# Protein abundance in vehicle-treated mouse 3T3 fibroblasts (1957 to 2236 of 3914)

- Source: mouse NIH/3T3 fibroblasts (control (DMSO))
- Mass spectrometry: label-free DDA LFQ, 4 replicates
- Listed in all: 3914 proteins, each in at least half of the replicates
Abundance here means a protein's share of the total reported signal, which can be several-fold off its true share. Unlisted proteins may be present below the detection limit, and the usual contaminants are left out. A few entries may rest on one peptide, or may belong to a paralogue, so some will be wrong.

- Nt5c2 (Cytosolic purine 5'-nucleotidase) [Q3V1L4]; 35 ppm
- Smndc1 (Survival of motor neuron-related-splicing factor 30) [Q8BGT7]; 35 ppm
- Cdk5rap3/Prdm1 (CDK5 regulatory subunit-associated protein 3) [Q99LM2]; 35 ppm
- Tbrg4 (FAST kinase domain-containing protein 4) [Q91YM4]; 34 ppm
- Urod (Uroporphyrinogen decarboxylase) [P70697]; 34 ppm
- U2surp (U2 snRNP-associated SURP motif-containing protein) [Q6NV83]; 34 ppm
- Ap3m1 (AP-3 complex subunit mu-1) [Q9JKC8]; 34 ppm
- Erlin1 (Erlin-1) [Q91X78]; 34 ppm
- Ndufa10 (NADH dehydrogenase [ubiquinone] 1 alpha subcomplex subunit 10, mitochondrial) [Q99LC3]; 34 ppm
- Rpap3 (RNA polymerase II-associated protein 3) [Q9D706]; 34 ppm
- Pofut1 (GDP-fucose protein O-fucosyltransferase 1) [Q91ZW2]; 34 ppm
- Sec14l1 (SEC14-like protein 1) [A8Y5H7]; 34 ppm
- Rheb (GTP-binding protein Rheb) [Q921J2]; 34 ppm
- Mrps7 (Small ribosomal subunit protein uS7m) [Q80X85]; 34 ppm
- Wdr5 (WD repeat-containing protein 5) [P61965]; 34 ppm
- Asap1 (Arf-GAP with SH3 domain, ANK repeat and PH domain-containing protein 1) [Q9QWY8]; 34 ppm
- Hmga2 (High mobility group protein HMGI-C) [P52927]; 33 ppm
- Gale (UDP-glucose 4-epimerase) [Q8R059]; 33 ppm
- Nup160 (Nuclear pore complex protein Nup160) [Q9Z0W3]; 33 ppm
- Noc2l (Nucleolar complex protein 2 homolog) [Q9WV70]; 33 ppm
- Rad21/Rad21l1 (Double-strand-break repair protein rad21 homolog) [Q61550]; 33 ppm
- Efl1 (Elongation factor-like GTPase 1) [Q8C0D5]; 33 ppm
- Trip10 (Cdc42-interacting protein 4) [Q8CJ53]; 33 ppm
- Ube3a (Ubiquitin-protein ligase E3A) [O08759]; 33 ppm
- Rnps1 (RNA-binding protein with serine-rich domain 1) [Q99M28]; 33 ppm
- Ndc1 (Nucleoporin NDC1) [Q8VCB1]; 33 ppm
- Tmx1 (Thioredoxin-related transmembrane protein 1) [Q8VBT0]; 33 ppm
- Esyt2 (Extended synaptotagmin-2) [Q3TZZ7]; 33 ppm
- Pgrmc1 (Membrane-associated progesterone receptor component 1) [O55022]; 33 ppm
- Stx12 (Syntaxin-12) [Q9ER00]; 33 ppm
- Ptpn12 (Tyrosine-protein phosphatase non-receptor type 12) [P35831]; 33 ppm
- Edf1 (Endothelial differentiation-related factor 1) [Q9JMG1]; 33 ppm
- Gnao1 (Guanine nucleotide-binding protein G(o) subunit alpha) [P18872]; 33 ppm
- Ppil1 (Peptidyl-prolyl cis-trans isomerase-like 1) [Q9D0W5]; 33 ppm
- Hibadh (3-hydroxyisobutyrate dehydrogenase, mitochondrial) [Q99L13]; 33 ppm
- Pak1 (Serine/threonine-protein kinase PAK 1) [O88643]; 33 ppm
- Nceh1 (Neutral cholesterol ester hydrolase 1) [Q8BLF1]; 33 ppm
- Scamp3 (Secretory carrier-associated membrane protein 3) [O35609]; 33 ppm
- Ube2h (Ubiquitin-conjugating enzyme E2 H) [P62257]; 33 ppm
- Skic2 (Superkiller complex protein 2) [Q6NZR5]; 33 ppm
- Fip1l1 (Pre-mRNA 3'-end-processing factor FIP1) [Q9D824]; 33 ppm
- Gclc (Glutamate--cysteine ligase catalytic subunit) [P97494]; 33 ppm
- Sf3a2 (Splicing factor 3A subunit 2) [Q62203]; 33 ppm
- Hgh1 (Protein HGH1 homolog) [Q8C3I8]; 33 ppm
- Washc5 (WASH complex subunit 5) [Q8C2E7]; 33 ppm
- Rad23a (UV excision repair protein RAD23 homolog A) [P54726]; 33 ppm
- Nipsnap3b (Protein NipSnap homolog 3B) [Q9CQE1]; 33 ppm
- Rraga/Rragb (Ras-related GTP-binding protein A) [Q80X95]; 33 ppm
- Ppan (Suppressor of SWI4 1 homolog) [Q91YU8]; 32 ppm
- Pacsin3 (Protein kinase C and casein kinase II substrate protein 3) [Q99JB8]; 32 ppm
- Nrbp1 (Nuclear receptor-binding protein) [Q99J45]; 32 ppm
- Glyr1 (Cytokine-like nuclear factor N-PAC) [Q922P9]; 32 ppm
- Mta1 (Metastasis-associated protein MTA1) [Q8K4B0]; 32 ppm
- Osbpl9 (Oxysterol-binding protein-related protein 9) [A2A8Z1]; 32 ppm
- Gsk3b (Glycogen synthase kinase-3 beta) [Q9WV60]; 32 ppm
- Chmp3 (Charged multivesicular body protein 3) [Q9CQ10]; 32 ppm
- FAM120A (Constitutive coactivator of PPAR-gamma-like protein 1) [Q6A0A9]; 32 ppm
- Rfc3 (Replication factor C subunit 3) [Q8R323]; 32 ppm
- Aldh3a2 (Aldehyde dehydrogenase family 3 member A2) [P47740]; 32 ppm
- Vps36 (Vacuolar protein-sorting-associated protein 36) [Q91XD6]; 32 ppm
- Luc7l (Putative RNA-binding protein Luc7-like 1) [Q9CYI4]; 32 ppm
- Htra2/Htra4 (Serine protease HTRA2, mitochondrial) [Q9JIY5]; 32 ppm
- Camk1/Camk1d (Calcium/calmodulin-dependent protein kinase type 1) [Q91YS8]; 32 ppm
- Srsf10 (Serine/arginine-rich splicing factor 10) [Q9R0U0]; 32 ppm
- Smarca4/Smarca2 (SWI/SNF-related matrix-associated actin-dependent regulator of chromatin subfamily A member 4) [Q3TKT4]; 32 ppm
- Krr1 (KRR1 small subunit processome component homolog) [Q8BGA5]; 32 ppm
- Wasf2 (Actin-binding protein WASF2) [Q8BH43]; 32 ppm
- Csk (Tyrosine-protein kinase CSK) [P41241]; 32 ppm
- Enoph1 (Enolase-phosphatase E1) [Q8BGB7]; 32 ppm
- Prim2 (DNA primase large subunit) [P33610]; 32 ppm
- Trmt1 (tRNA (guanine(26)-N(2))-dimethyltransferase) [Q3TX08]; 32 ppm
- Cep55 (Centrosomal protein of 55 kDa) [Q8BT07]; 31 ppm
- Afg3l2 (Mitochondrial inner membrane m-AAA protease component AFG3L2) [Q8JZQ2]; 31 ppm
- Seh1l (Nucleoporin SEH1) [Q8R2U0]; 31 ppm
- Cnpy4 (Protein canopy homolog 4) [Q8BQ47]; 31 ppm
- Polr2e (DNA-directed RNA polymerases I, II, and III subunit RPABC1) [Q80UW8]; 31 ppm
- Tcof1 (Treacle protein) [O08784]; 31 ppm
- Ubr5 (E3 ubiquitin-protein ligase UBR5) [Q80TP3]; 31 ppm
- Ndufv2 (NADH dehydrogenase [ubiquinone] flavoprotein 2, mitochondrial) [Q9D6J6]; 31 ppm
- Hdgfl2 (Hepatoma-derived growth factor-related protein 2) [Q3UMU9]; 31 ppm
- Cpd (Carboxypeptidase D) [O89001]; 31 ppm
- Impdh1 (Inosine-5'-monophosphate dehydrogenase 1) [P50096]; 31 ppm
- Wdr26 (WD repeat-containing protein 26) [Q8C6G8]; 31 ppm
- Mpc2/Znf142 (Mitochondrial pyruvate carrier 2) [Q9D023]; 31 ppm
- Dag1 (Dystroglycan 1) [Q62165]; 31 ppm
- Ppp1r2 (Protein phosphatase inhibitor 2) [Q9DCL8]; 31 ppm
- Adpgk (ADP-dependent glucokinase) [Q8VDL4]; 31 ppm
- Usp24 (Ubiquitin carboxyl-terminal hydrolase 24) [B1AY13]; 31 ppm
- Rbms2 (RNA-binding motif, single-stranded-interacting protein 2) [Q8VC70]; 31 ppm
- Sumf2 (Inactive C-alpha-formylglycine-generating enzyme 2) [Q8BPG6]; 31 ppm
- Emd (Emerin) [O08579]; 31 ppm
- Nck1 (SH2/SH3 adapter protein Nck1) [Q99M51]; 31 ppm
- Nenf (Neudesin) [Q9CQ45]; 31 ppm
- Eif2d (Eukaryotic translation initiation factor 2D) [Q61211]; 31 ppm
- Golga3 (Golgin subfamily A member 3) [P55937]; 31 ppm
- Smap (Small acidic protein) [Q9R0P4]; 31 ppm
- Snx18 (Sorting nexin-18) [Q91ZR2]; 31 ppm
- Map7d1 (MAP7 domain-containing protein 1) [A2AJI0]; 31 ppm
- Preb (Guanine nucleotide-exchange factor SEC12) [Q9WUQ2]; 31 ppm
- Klhl22/Klhdc8a/Klhdc8b (Kelch-like protein 22) [Q99JN2]; 30 ppm
- Stt3b (Dolichyl-diphosphooligosaccharide--protein glycosyltransferase subunit STT3B) [Q3TDQ1]; 30 ppm
- Ipo13 (Importin-13) [Q8K0C1]; 30 ppm
- Mtcl1 (Microtubule cross-linking factor 1) [Q3UHU5]; 30 ppm
- Acsl1 (Long-chain-fatty-acid--CoA ligase 1) [P41216]; 30 ppm
- Arpc5l (Actin-related protein 2/3 complex subunit 5-like protein) [Q9D898]; 30 ppm
- Rrp1 (Ribosomal RNA processing protein 1 homolog A) [P56183]; 30 ppm
- Pcyt1a/Pcyt1b (Choline-phosphate cytidylyltransferase A) [P49586]; 30 ppm
- Lypla1 (Acyl-protein thioesterase 1) [P97823]; 30 ppm
- Ano10 (Anoctamin-10) [Q8BH79]; 30 ppm
- Srsf11 (Serine and arginine-rich splicing factor 11) [Q3UIX4]; 30 ppm
- Gne (Bifunctional UDP-N-acetylglucosamine 2-epimerase/N-acetylmannosamine kinase) [Q91WG8]; 30 ppm
- Gabarapl2 (Gamma-aminobutyric acid receptor-associated protein-like 2) [P60521]; 30 ppm
- Atpaf1 (ATP synthase mitochondrial F1 complex assembly factor 1) [Q811I0]; 30 ppm
- Ifitm2 (Interferon-induced transmembrane protein 2) [Q99J93]; 30 ppm
- Csrp2 (Cysteine and glycine-rich protein 2) [P97314]; 30 ppm
- Cep170 (Centrosomal protein of 170 kDa) [Q6A065]; 30 ppm
- Fto (Alpha-ketoglutarate-dependent dioxygenase FTO) [Q8BGW1]; 30 ppm
- Lin7c (Protein lin-7 homolog C) [O88952]; 30 ppm
- Cdc123 (Translation initiation factor eIF2 assembly protein) [Q8CII2]; 30 ppm
- Ap2s1 (AP-2 complex subunit sigma) [P62743]; 30 ppm
- Sox9/Sox8/Sox18/… (Transcription factor SOX-9) [Q04887]; 30 ppm
- Scaf11 (SR-related CTD-associated factor 11) [E9PZM7]; 30 ppm
- Tns1 (Tensin-1) [E9Q0S6]; 30 ppm
- Jmjd6 (Bifunctional arginine demethylase and lysyl-hydroxylase JMJD6) [Q9ERI5]; 30 ppm
- Rpf2 (Ribosome production factor 2 homolog) [Q9JJ80]; 30 ppm
- Mcts2 (Malignant T-cell-amplified sequence 2) [Q9CQ21]; 29 ppm
- Ugt1a6 (UDP-glucuronosyltransferase 1A6) [Q64435]; 29 ppm
- Stat1 (Signal transducer and activator of transcription 1) [P42225]; 29 ppm
- Commd2 (COMM domain-containing protein 2) [Q8BXC6]; 29 ppm
- Aspscr1 (Tether containing UBX domain for GLUT4) [Q8VBT9]; 29 ppm
- Swap70 (Switch-associated protein 70) [Q6A028]; 29 ppm
- Cit (Citron Rho-interacting kinase) [P49025]; 29 ppm
- Mdc1 (Mediator of DNA damage checkpoint protein 1) [Q5PSV9]; 29 ppm
- Slc7a1/Slc7a2 (High affinity cationic amino acid transporter 1) [Q09143]; 29 ppm
- Cyb5r1 (NADH-cytochrome b5 reductase 1) [Q9DB73]; 29 ppm
- Nip7 (60S ribosome subunit biogenesis protein NIP7 homolog) [Q9CXK8]; 29 ppm
- Sh3pxd2b (SH3 and PX domain-containing protein 2B) [A2AAY5]; 29 ppm
- Ddx56 (Probable ATP-dependent RNA helicase DDX56) [Q9D0R4]; 29 ppm
- Farp1 (FERM, ARHGEF and pleckstrin domain-containing protein 1) [F8VPU2]; 29 ppm
- Xrcc5 (X-ray repair cross-complementing protein 5) [P27641]; 29 ppm
- Smarce1 (SWI/SNF-related matrix-associated actin-dependent regulator of chromatin subfamily E member 1) [O54941]; 29 ppm
- Lsm12 (Protein LSM12) [Q9D0R8]; 29 ppm
- Brd4/Brdt (Bromodomain-containing protein 4) [Q9ESU6]; 29 ppm
- Hm13 (Signal peptide peptidase) [Q9D8V0]; 29 ppm
- Fis1 (Mitochondrial fission 1 protein) [Q9CQ92]; 29 ppm
- Gigyf2 (GRB10-interacting GYF protein 2) [Q6Y7W8]; 29 ppm
- Osbp (Oxysterol-binding protein 1) [Q3B7Z2]; 29 ppm
- Atg4b (Cysteine protease ATG4B) [Q8BGE6]; 29 ppm
- Polr2c (DNA-directed RNA polymerase II subunit RPB3) [P97760]; 29 ppm
- Myadm (Myeloid-associated differentiation marker) [O35682]; 29 ppm
- Acsl4 (Long-chain-fatty-acid--CoA ligase 4) [Q9QUJ7]; 29 ppm
- Ddr2 (Discoidin domain-containing receptor 2) [Q62371]; 29 ppm
- Mrps30 (Large ribosomal subunit protein mL65) [Q9D0G0]; 29 ppm
- Mtx1 (Metaxin-1) [P47802]; 29 ppm
- Smap1 (Stromal membrane-associated protein 1) [Q91VZ6]; 29 ppm
- Arf2 (ADP-ribosylation factor 2) [Q8BSL7]; 29 ppm
- Itga3 (Integrin alpha-3) [Q62470]; 29 ppm
- Ltv1 (Protein LTV1 homolog) [Q6NSQ7]; 29 ppm
- Kif2c/Kif2b (Kinesin-like protein KIF2C) [Q922S8]; 28 ppm
- Ube2g1 (Ubiquitin-conjugating enzyme E2 G1) [P62254]; 28 ppm
- Tradd (Tumor necrosis factor receptor type 1-associated DEATH domain protein) [Q3U0V2]; 28 ppm
- Tkfc (Triokinase/FMN cyclase) [Q8VC30]; 28 ppm
- Srp9 (Signal recognition particle 9 kDa protein) [P49962]; 28 ppm
- Slc4a1ap (Solute carrier family 4 (anion exchanger), member 1, adaptor protein) [E9Q585]; 28 ppm
- Creld2 (Protein disulfide isomerase Creld2) [Q9CYA0]; 28 ppm
- Gnai3/Gnat1/Gnat3/… (Guanine nucleotide-binding protein G(i) subunit alpha-3) [Q9DC51]; 28 ppm
- Prim1 (DNA primase small subunit) [P20664]; 28 ppm
- Nif3l1 (NIF3-like protein 1) [Q9EQ80]; 28 ppm
- Tor1b (Torsin-1B) [Q9ER41]; 28 ppm
- Bcat2 (Branched-chain-amino-acid aminotransferase, mitochondrial) [O35855]; 28 ppm
- Exoc4 (Exocyst complex component 4) [O35382]; 28 ppm
- Trmt5 (tRNA (guanine(37)-N(1))-methyltransferase) [Q9D0C4]; 28 ppm
- Rrp9 (U3 small nucleolar RNA-interacting protein 2) [Q91WM3]; 28 ppm
- Rab5b (Ras-related protein Rab-5B) [P61021]; 28 ppm
- Spcs3 (Signal peptidase complex subunit 3) [Q6ZWQ7]; 28 ppm
- Mrps6 (Small ribosomal subunit protein bS6m) [P58064]; 28 ppm
- Babam2 (BRISC and BRCA1-A complex member 2) [Q8K3W0]; 28 ppm
- Crlf3 (Cytokine receptor-like factor 3) [Q9Z2L7]; 28 ppm
- Tollip (Toll-interacting protein) [Q9QZ06]; 28 ppm
- Gtf2f2 (General transcription factor IIF subunit 2) [Q8R0A0]; 28 ppm
- Cav2 (Caveolin-2) [Q9WVC3]; 28 ppm
- Nup54 (Nuclear pore complex protein Nup54) [Q8BTS4]; 28 ppm
- Lsm7 (U6 snRNA-associated Sm-like protein LSm7) [Q9CQQ8]; 28 ppm
- Tyms (Thymidylate synthase) [P07607]; 28 ppm
- Ciao2b (Cytosolic iron-sulfur assembly component 2B) [Q9D187]; 27 ppm
- Gamt (Guanidinoacetate N-methyltransferase) [O35969]; 27 ppm
- Anapc1 (Anaphase-promoting complex subunit 1) [P53995]; 27 ppm
- S100a1 (Protein S100-A1) [P56565]; 27 ppm
- Cdipt (CDP-diacylglycerol--inositol 3-phosphatidyltransferase) [Q8VDP6]; 27 ppm
- Dhrs4 (Dehydrogenase/reductase SDR family member 4) [Q99LB2]; 27 ppm
- Csnk1d/Csnk1e (Casein kinase I isoform delta) [Q9DC28]; 27 ppm
- Gnl2 (Nucleolar GTP-binding protein 2) [Q99LH1]; 27 ppm
- Cstf3 (Cleavage stimulation factor subunit 3) [Q99LI7]; 27 ppm
- Ric8a (Chaperone Ric-8A) [Q3TIR3]; 27 ppm
- Vta1 (Vacuolar protein sorting-associated protein VTA1 homolog) [Q9CR26]; 27 ppm
- Ccdc124 (Coiled-coil domain-containing protein 124) [Q9D8X2]; 27 ppm
- Unc45a (Protein unc-45 homolog A) [Q99KD5]; 27 ppm
- Slc25a1 (Tricarboxylate transport protein, mitochondrial) [Q8JZU2]; 27 ppm
- Apmap (Adipocyte plasma membrane-associated protein) [Q9D7N9]; 27 ppm
- Rhot1 (Mitochondrial Rho GTPase 1) [Q8BG51]; 27 ppm
- Smad3 (Mothers against decapentaplegic homolog 3) [Q8BUN5]; 27 ppm
- Elp2 (Elongator complex protein 2) [Q91WG4]; 27 ppm
- Mxra7 (Matrix-remodeling-associated protein 7) [Q9CZH7]; 27 ppm
- Nfs1 (Cysteine desulfurase) [Q9Z1J3]; 27 ppm
- Srgap2/Srgap1 (SLIT-ROBO Rho GTPase-activating protein 2) [Q91Z67]; 27 ppm
- Pex5 (Peroxisomal targeting signal 1 receptor) [O09012]; 27 ppm
- Nipsnap1 (Protein NipSnap homolog 1) [O55125]; 27 ppm
- Bpnt1 (3'(2'),5'-bisphosphate nucleotidase 1) [Q9Z0S1]; 27 ppm
- Mphosph10 (U3 small nucleolar ribonucleoprotein protein MPP10) [Q810V0]; 27 ppm
- Rex1bd (Required for excision 1-B domain-containing protein) [Q9CYZ6]; 27 ppm
- Pter (N-acetyltaurine hydrolase) [Q60866]; 27 ppm
- Cpsf1 (Cleavage and polyadenylation specificity factor subunit 1) [Q9EPU4]; 27 ppm
- Nup43 (Nucleoporin Nup43) [P59235]; 27 ppm
- Cybc1 (Cytochrome b-245 chaperone 1) [Q3TYS2]; 27 ppm
- Btaf1 (B-TFIID TATA-box binding protein associated factor 1) [E9QAE3]; 27 ppm
- Czib (CXXC motif containing zinc binding protein) [Q8BHG2]; 27 ppm
- Rnmt (mRNA cap guanine-N(7) methyltransferase) [Q9D0L8]; 27 ppm
- Fam50a/Fam50b (Protein FAM50A) [Q9WV03]; 27 ppm
- Ptgr3 (Prostaglandin reductase-3) [Q8BGC4]; 27 ppm
- Hk2/Hk3 (Hexokinase-2) [O08528]; 27 ppm
- Mrpl19 (Large ribosomal subunit protein bL19m) [Q9D338]; 27 ppm
- Myo5a (Unconventional myosin-Va) [Q99104]; 27 ppm
- Pex14 (Peroxisomal membrane protein PEX14) [Q9R0A0]; 27 ppm
- Ptpmt1 (Phosphatidylglycerophosphatase and protein-tyrosine phosphatase 1) [Q66GT5]; 27 ppm
- Noc3l (Nucleolar complex protein 3 homolog) [Q8VI84]; 27 ppm
- Cryzl1 (Quinone oxidoreductase-like protein 1) [Q921W4]; 27 ppm
- P3h3 (Prolyl 3-hydroxylase 3) [Q8CG70]; 27 ppm
- Rad51 (DNA repair protein RAD51 homolog 1) [Q08297]; 27 ppm
- Emc7 (Endoplasmic reticulum membrane protein complex subunit 7) [Q9EP72]; 27 ppm
- Stk10 (Serine/threonine-protein kinase 10) [O55098]; 27 ppm
- Psmd9 (26S proteasome non-ATPase regulatory subunit 9) [Q9CR00]; 27 ppm
- Xdh (Xanthine dehydrogenase/oxidase) [Q00519]; 26 ppm
- Cpox (Oxygen-dependent coproporphyrinogen-III oxidase, mitochondrial) [P36552]; 26 ppm
- Dusp9 (Dual specificity protein phosphatase) [Q7TNL7]; 26 ppm
- Soat1 (Sterol O-acyltransferase 1) [Q61263]; 26 ppm
- Prmt3 (Protein arginine N-methyltransferase 3) [Q922H1]; 26 ppm
- Crnkl1 (Crooked neck-like protein 1) [P63154]; 26 ppm
- Ppp1r9b (Neurabin-2) [Q6R891]; 26 ppm
- Sord (Sorbitol dehydrogenase) [Q64442]; 26 ppm
- Tra2a (Transformer-2 protein homolog alpha) [Q6PFR5]; 26 ppm
- Uck2 (Uridine-cytidine kinase 2) [Q99PM9]; 26 ppm
- Tmem59 (Transmembrane protein 59) [Q9QY73]; 26 ppm
- Lamtor1 (Ragulator complex protein LAMTOR1) [Q9CQ22]; 26 ppm
- Fndc3b (Fibronectin type III domain-containing protein 3B) [Q6NWW9]; 26 ppm
- Sco2 (Protein SCO2 homolog, mitochondrial) [Q8VCL2]; 26 ppm
- Mcu (Calcium uniporter protein, mitochondrial) [Q3UMR5]; 26 ppm
- Gba1 (Lysosomal acid glucosylceramidase) [P17439]; 26 ppm
- Cwf19l1 (CWF19-like protein 1) [Q8CI33]; 26 ppm
- Aldh7a1 (Alpha-aminoadipic semialdehyde dehydrogenase) [Q9DBF1]; 26 ppm
- Atp6v1g1 (V-type proton ATPase subunit G 1) [Q9CR51]; 26 ppm
- Bri3bp (BRI3-binding protein) [Q8BXV2]; 26 ppm
- Ppie (Peptidyl-prolyl cis-trans isomerase E) [Q9QZH3]; 26 ppm
- Gss (Glutathione synthetase) [P51855]; 26 ppm
- Endod1 (Endonuclease domain-containing 1 protein) [Q8C522]; 26 ppm
- Rbm19 (Probable RNA-binding protein 19) [Q8R3C6]; 26 ppm
- Sh3glb2 (Endophilin-B2) [Q8R3V5]; 26 ppm
- Asl (Argininosuccinate lyase) [Q91YI0]; 26 ppm
- Hip1 (Huntingtin-interacting protein 1) [Q8VD75]; 26 ppm
- Slc29a1 (Equilibrative nucleoside transporter 1) [Q9JIM1]; 26 ppm
- Dcaf13 (DDB1- and CUL4-associated factor 13) [Q6PAC3]; 26 ppm
- Cc2d1b (Coiled-coil and C2 domain-containing protein 1B) [Q8BRN9]; 26 ppm
- Ppme1 (Protein phosphatase methylesterase 1) [Q8BVQ5]; 26 ppm
- Pold1 (DNA polymerase delta catalytic subunit) [P52431]; 26 ppm
- Mmp14 (Matrix metalloproteinase-14) [P53690]; 26 ppm
- Ripk1 (Receptor-interacting serine/threonine-protein kinase 1) [Q60855]; 26 ppm
- Nubp2 (Cytosolic Fe-S cluster assembly factor NUBP2) [Q9R061]; 26 ppm
- Ppm1b (Protein phosphatase 1B) [P36993]; 26 ppm
- Get4 (Golgi to ER traffic protein 4 homolog) [Q9D1H7]; 26 ppm
- Ccdc6/Gramd2b (Coiled-coil domain-containing protein 6) [D3YZP9]; 26 ppm
- Napg (Gamma-soluble NSF attachment protein) [Q9CWZ7]; 26 ppm
- Rala (Ras-related protein Ral-A) [P63321]; 26 ppm
- Pir (Pirin) [Q9D711]; 26 ppm
- Ca13 (Carbonic anhydrase 13) [Q9D6N1]; 26 ppm
- Slirp (SRA stem-loop-interacting RNA-binding protein, mitochondrial) [Q9D8T7]; 25 ppm
- Tacc3 (Transforming acidic coiled-coil-containing protein 3) [Q9JJ11]; 25 ppm
- Arih1 (E3 ubiquitin-protein ligase ARIH1) [Q9Z1K5]; 25 ppm
- Msto1 (Protein misato homolog 1) [Q2YDW2]; 25 ppm
- Rabggta (Geranylgeranyl transferase type-2 subunit alpha) [Q9JHK4]; 25 ppm
- Rfc5 (Replication factor C subunit 5) [Q9D0F6]; 25 ppm
- Bpnt2 (Golgi-resident adenosine 3',5'-bisphosphate 3'-phosphatase) [Q80V26]; 25 ppm